# Chlorocebus sabaeus SNRPA1 (Small nuclear ribonucleoprotein polypeptide A)

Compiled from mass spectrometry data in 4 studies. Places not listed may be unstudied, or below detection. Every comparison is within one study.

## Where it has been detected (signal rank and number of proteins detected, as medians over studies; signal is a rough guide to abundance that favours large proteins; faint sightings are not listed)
• COS-7 cells	#560 of 7900 (1 study)
• Vero E6 cells	#460 of 5100 (2 studies, 200 to 720)
• Vero E6 cells (Chlorocebus sabaeus with Severe acute respiratory syndrome coronavirus 2)	#680 of 4400 (3 studies, 270 to 1100)